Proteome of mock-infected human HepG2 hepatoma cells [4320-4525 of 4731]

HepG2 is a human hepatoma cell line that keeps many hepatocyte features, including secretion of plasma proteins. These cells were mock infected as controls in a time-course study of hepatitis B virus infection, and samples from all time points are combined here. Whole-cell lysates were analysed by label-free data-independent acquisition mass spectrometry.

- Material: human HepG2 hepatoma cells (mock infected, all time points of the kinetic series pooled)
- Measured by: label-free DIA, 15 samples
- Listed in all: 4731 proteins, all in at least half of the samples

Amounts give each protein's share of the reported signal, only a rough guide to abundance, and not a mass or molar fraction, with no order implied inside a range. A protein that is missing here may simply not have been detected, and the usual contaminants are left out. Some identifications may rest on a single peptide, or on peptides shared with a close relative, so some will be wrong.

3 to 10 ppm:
- AGPS Alkyldihydroxyacetonephosphate synthase, peroxisomal
- AKAP17A A-kinase anchor protein 17A
- ALKBH5 RNA demethylase ALKBH5
- ANAPC2 Anaphase-promoting complex subunit 2
- ANAPC4 Anaphase-promoting complex subunit 4
- AP1G2 AP-1 complex subunit gamma-like 2
- ARAP1 Arf-GAP with Rho-GAP domain, ANK repeat and PH domain-containing protein 1
- ARFGAP3 ADP-ribosylation factor GTPase-activating protein 3
- ARHGEF18 Rho guanine nucleotide exchange factor 18
- ARHGEF2 Rho guanine nucleotide exchange factor 2
- ARHGEF40 Rho guanine nucleotide exchange factor 40
- ARMC8 Armadillo repeat-containing protein 8
- ATG16L1 Autophagy-related protein 16-1
- ATL1 Atlastin-1
- BCL7C B-cell CLL/lymphoma 7 protein family member C
- BLOC1S6 Biogenesis of lysosome-related organelles complex 1 subunit 6
- BRCC3 Lys-63-specific deubiquitinase BRCC36
- BRK1 Protein BRICK1
- C17orf58 UPF0450 protein C17orf58
- C5orf51
- C9orf72 Guanine nucleotide exchange factor C9orf72
- CALCOCO1 Calcium-binding and coiled-coil domain-containing protein 1
- CBX5 Chromobox protein homolog 5
- CCNL1 Cyclin-L1
- CDC42EP4 Cdc42 effector protein 4
- CDK13 Cyclin-dependent kinase 13
- CEP41 Centrosomal protein of 41 kDa
- CEP43 Centrosomal protein 43
- CEP44 Centrosomal protein of 44 kDa
- CLCN6 H(+)/Cl(-) exchange transporter 6
- CMBL Carboxymethylenebutenolidase homolog
- CMTR1 Cap-specific mRNA (nucleoside-2'-O-)-methyltransferase 1
- CNOT2 CCR4-NOT transcription complex subunit 2
- CNOT3 CCR4-NOT transcription complex subunit 3
- COMMD6 COMM domain-containing protein 6
- COPS5 COP9 signalosome complex subunit 5
- CPLX2 Complexin-2
- CRYM Ketimine reductase mu-crystallin
- CUL7 Cullin-7
- DCTD Deoxycytidylate deaminase
- DDC Aromatic-L-amino-acid decarboxylase
- DHPS Deoxyhypusine synthase
- DHRSX Polyprenol dehydrogenase
- DIP2B Disco-interacting protein 2 homolog B
- DIS3L2 DIS3-like exonuclease 2
- DNAI1 Dynein axonemal intermediate chain 1
- DR1 Protein Dr1
- EEF1AKNMT
- EFHD1 EF-hand domain-containing protein D1
- EI24 Etoposide-induced protein 2.4 homolog
- EIF2B2 Translation initiation factor eIF2B subunit beta
- ENSA Alpha-endosulfine
- ERCC1 DNA excision repair protein ERCC-1
- ESRRA Steroid hormone receptor ERR1
- EXOC6B Exocyst complex component 6B
- EYA3 Protein phosphatase EYA3
- FADS3 Fatty acid desaturase 3
- FAM118A Protein FAM118A
- FAM241A Uncharacterized protein FAM241A
- FAM50A Protein FAM50A
- FBRS Probable fibrosin-1
- FBXO30 F-box only protein 30
- FLVCR1 Choline/ethanolamine transporter FLVCR1
- FN3KRP Ketosamine-3-kinase
- FNTA Protein farnesyltransferase/geranylgeranyltransferase type-1 subunit alpha
- GEMIN4 Gem-associated protein 4
- GPATCH8 G patch domain-containing protein 8
- HAAO 3-hydroxyanthranilate 3,4-dioxygenase
- HEATR6 HEAT repeat-containing protein 6
- HEXIM2 Protein HEXIM2
- HIGD1A HIG1 domain family member 1A, mitochondrial
- HIP1R Huntingtin-interacting protein 1-related protein
- HMBS Porphobilinogen deaminase
- IMMP2L Mitochondrial inner membrane protease subunit 2
- INTS9 Integrator complex subunit 9
- ITM2C Integral membrane protein 2C
- JAK3 Tyrosine-protein kinase JAK3
- JUND Transcription factor JunD
- KANK1 KN motif and ankyrin repeat domain-containing protein 1
- KANSL3 KAT8 regulatory NSL complex subunit 3
- KIF13A Kinesin-like protein KIF13A
- KIF21A Kinesin-like protein KIF21A
- KIF2A Kinesin-like protein KIF2A
- KIF3B Kinesin-like protein KIF3B
- KMT2B Histone-lysine N-methyltransferase 2B
- KTI12 Protein KTI12 homolog
- LIAS Lipoyl synthase, mitochondrial
- LLPH Protein LLP homolog
- LRCH3 DISP complex protein LRCH3
- LSM7 U6 snRNA-associated Sm-like protein LSm7
- LTBP3 Latent-transforming growth factor beta-binding protein 3
- LYRM1 LYR motif-containing protein 1
- MAEA E3 ubiquitin-protein transferase MAEA
- MAF1 Repressor of RNA polymerase III transcription MAF1 homolog
- MANSC1 MANSC domain-containing protein 1
- MAP3K7 Mitogen-activated protein kinase kinase kinase 7
- MAP4K4 Mitogen-activated protein kinase kinase kinase kinase 4
- MAPK14 Mitogen-activated protein kinase 14
- MARVELD2 MARVEL domain-containing protein 2
- MAZ Myc-associated zinc finger protein
- MCM2 DNA replication licensing factor MCM2
- MCOLN1 Mucolipin-1
- MED6 Mediator of RNA polymerase II transcription subunit 6
- METTL2B tRNA N(3)-cytidine methyltransferase METTL2B
- MFSD9 Major facilitator superfamily domain-containing protein 9
- MMAA Methylmalonic aciduria type A protein, mitochondrial
- MSH6 DNA mismatch repair protein Msh6
- MT-ND2 NADH-ubiquinone oxidoreductase chain 2
- MT1B Metallothionein-1B
- MTFP1 Mitochondrial fission process protein 1
- MTSS2 Protein MTSS 2
- N4BP2 NEDD4-binding protein 2
- NAA50 N-alpha-acetyltransferase 50
- NBR1 Next to BRCA1 gene 1 protein
- NCOR1 Nuclear receptor corepressor 1
- NCOR2 Nuclear receptor corepressor 2
- NDC1 Nucleoporin NDC1
- NELFA Negative elongation factor A
- NFX1 Transcriptional repressor NF-X1
- NFYC Nuclear transcription factor Y subunit gamma
- NIN Ninein
- NISCH Nischarin
- NKD1 Protein naked cuticle homolog 1
- NOTUM Palmitoleoyl-protein carboxylesterase NOTUM
- NXNL1 Nucleoredoxin-like protein 1
- ORC4 Origin recognition complex subunit 4
- OSBPL2 Oxysterol-binding protein-related protein 2
- OTULIN Ubiquitin thioesterase otulin
- PAFAH1B3 Platelet-activating factor acetylhydrolase IB subunit alpha1
- PATL1 Protein PAT1 homolog 1
- PATZ1 POZ-, AT hook-, and zinc finger-containing protein 1
- PECAM1 Platelet endothelial cell adhesion molecule
- PEG3 Paternally-expressed gene 3 protein
- PHLDB3 Pleckstrin homology-like domain family B member 3
- PHRF1 PHD and RING finger domain-containing protein 1
- PLCXD1 PI-PLC X domain-containing protein 1
- PLD1 Phospholipase D1
- PLS3 Plastin-3
- PLXNA2 Plexin-A2
- POLR3D DNA-directed RNA polymerase III subunit RPC4
- POMGNT2 Protein O-linked-mannose beta-1,4-N-acetylglucosaminyltransferase 2
- PPME1 Protein phosphatase methylesterase 1
- PPP1R18 Phostensin
- PSME3IP1 PSME3-interacting protein
- PTDSS2 Phosphatidylserine synthase 2
- PTMA Prothymosin alpha
- RABL6 Rab-like protein 6
- RALBP1 RalA-binding protein 1
- RALGAPA1 Ral GTPase-activating protein subunit alpha-1
- RAPH1 Ras-associated and pleckstrin homology domains-containing protein 1
- RBM26 RNA-binding protein 26
- RBP1 Retinol-binding protein 1
- RETREG2 Reticulophagy regulator 2
- RMC1 Regulator of MON1-CCZ1 complex
- RNF31 E3 ubiquitin-protein ligase RNF31
- RPA3 Replication protein A 14 kDa subunit
- RPAP1 RNA polymerase II-associated protein 1
- RUSF1 RUS family member 1
- RWDD1 RWD domain-containing protein 1
- SEPTIN6 Septin-6
- SLC16A10 Monocarboxylate transporter 10
- SLC22A11 Solute carrier family 22 member 11
- SLC2A10 Solute carrier family 2, facilitated glucose transporter member 10
- SLC2A6 Solute carrier family 2, facilitated glucose transporter member 6
- SLC39A14 Metal cation symporter ZIP14
- SLC4A1AP Kanadaptin
- SMG9 Nonsense-mediated mRNA decay factor SMG9
- SNRNP35 U11/U12 small nuclear ribonucleoprotein 35 kDa protein
- SPAST Spastin
- SPIRE1 Protein spire homolog 1
- SRA1 Steroid receptor RNA activator 1
- SRSF4 Serine/arginine-rich splicing factor 4
- ST7 Suppressor of tumorigenicity 7 protein
- STK25 Serine/threonine-protein kinase 25
- STK4 Serine/threonine-protein kinase 4
- SWAP70 Switch-associated protein 70
- TAF13 Transcription initiation factor TFIID subunit 13
- TASOR2 Protein TASOR 2
- TBC1D10B TBC1 domain family member 10B
- TENT4B Terminal nucleotidyltransferase 4B
- TIA1 Cytotoxic granule associated RNA binding protein TIA1
- TINAGL1 Tubulointerstitial nephritis antigen-like
- TMC6 Transmembrane channel-like protein 6
- TMEM175 Endosomal/lysosomal proton channel TMEM175
- TMEM70 Transmembrane protein 70, mitochondrial
- TOP3B DNA topoisomerase 3-beta-1
- TRIM41 E3 ubiquitin-protein ligase TRIM41
- TRMT6 tRNA (adenine(58)-N(1))-methyltransferase non-catalytic subunit TRM6
- TSEN34 tRNA-splicing endonuclease subunit Sen34
- TTI1 TELO2-interacting protein 1 homolog
- TTYH3 Protein tweety homolog 3
- TXLNG Gamma-taxilin
- UBAP2 Ubiquitin-associated protein 2
- UBXN6 UBX domain-containing protein 6
- USP3 Ubiquitin carboxyl-terminal hydrolase 3
- VNN1 Pantetheinase
- VRK2 Serine/threonine-protein kinase VRK2
- VRK3 Serine/threonine-protein kinase VRK3
- WRAP53 Telomerase Cajal body protein 1
- WRNIP1 ATPase WRNIP1
- XPO4 Exportin-4
- ZBTB20 Zinc finger and BTB domain-containing protein 20
- ZBTB7A Zinc finger and BTB domain-containing protein 7A
- ZC3H7B Zinc finger CCCH domain-containing protein 7B
- ZCCHC10 Zinc finger CCHC domain-containing protein 10
- ZNF598 E3 ubiquitin-protein ligase ZNF598